Zgrf1 – 5'-3' DNA helicase ZGRF1 in Mus musculus [Q0VGT4]

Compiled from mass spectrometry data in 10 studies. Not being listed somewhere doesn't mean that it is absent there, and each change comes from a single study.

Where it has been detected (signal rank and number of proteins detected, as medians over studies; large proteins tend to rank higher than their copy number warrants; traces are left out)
- IMG microglial cells	no. 1300 of 8100 (1 study)
- cortical GFP-negative cells	no. 870 of 3200 (1 study)
- MutuDC cells	no. 3400 of 6400 (1 study)

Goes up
- CD3/CD28 stimulation for 48 h vs not stimulated, Foxk1 knockout, in CD8+ T cells from wild-type mice: quantified only in KO 48 h (n=4)
- zygotene vs leptotene spermatocytes, in sorted male germ cells from mouse testis: 3.2× (n=3)

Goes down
- TLR9 ligand added vs none, in wild-type B cells stimulated with anti-IgM and anti-CD40, in splenic CD23+ B cells from mice, purified and stimulated in vitro: 1.3× (n=4)
- CpG vs mock, in MutuDC dendritic cell line from mouse: 1.7× (n=3)

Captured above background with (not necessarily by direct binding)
- biotin-labelled p300 proximity pull-down vs no-biotin control, in streptavidin pull-downs from mouse gastruloids expressing a p300 proximity-labelling fusion: quantified only in Plus biotin (n=3)
- MCM2-TurboID pull-down vs control, in streptavidin pull-downs of biotinylated proteins from S-phase synchronized mouse NIH3T3 cells: quantified only in MCM2 (n=2)
- POLE3-TurboID pull-down vs control, in streptavidin pull-downs of biotinylated proteins from S-phase synchronized mouse NIH3T3 cells: quantified only in POLE3 (n=2)
- POLE4-TurboID pull-down vs control, in streptavidin pull-downs of biotinylated proteins from S-phase synchronized mouse NIH3T3 cells: quantified only in POLE4 (n=2)

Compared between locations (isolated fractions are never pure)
- GFP-positive interneurons vs GFP-negative cells, both from sham mice, in Mus musculus: 7.7× lower (n=6)
- GFP-positive interneurons vs GFP-negative cells, both sham, in Mus musculus: 6.3× higher (n=6)

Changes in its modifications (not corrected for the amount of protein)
- S445 and/or S462 phosphorylation (Q0VGT4): etoposide (0.5 µM, 4 h) vs untreated, in mouse embryonic stem cells grown in SILAC medium: 3.7× higher (n=2)